== Drosophila melanogaster Lmpt (Limpet, isoform J) [M9MRX0] ==

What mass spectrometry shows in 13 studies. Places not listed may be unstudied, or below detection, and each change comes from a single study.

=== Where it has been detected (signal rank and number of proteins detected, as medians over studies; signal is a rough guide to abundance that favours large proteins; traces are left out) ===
  flight muscle: no. 310 of 2200 (1 study)
  head: no. 890 of 5300 (3 studies, 370 to 2200)
  whole body: no. 710 of 3100 (3 studies, 360 to 1500)
  larva: no. 1100 of 5100 (2 studies)
  midgut: no. 770 of 1900 (2 studies, 420 to 1100)
  prepupa: no. 1700 of 6900 (1 study)
  male accessory gland: no. 920 of 1500 (1 study)
  testis: no. 2700 of 5700 (1 study)

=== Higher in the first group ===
  0 h RPF vs -4 h RPF — midguts of w1118 Drosophila melanogaster animals — 1.6× (n=4)

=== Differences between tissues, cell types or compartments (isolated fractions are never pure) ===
  jump muscle vs flight muscle — Drosophila melanogaster — 1.4× lower (n=2)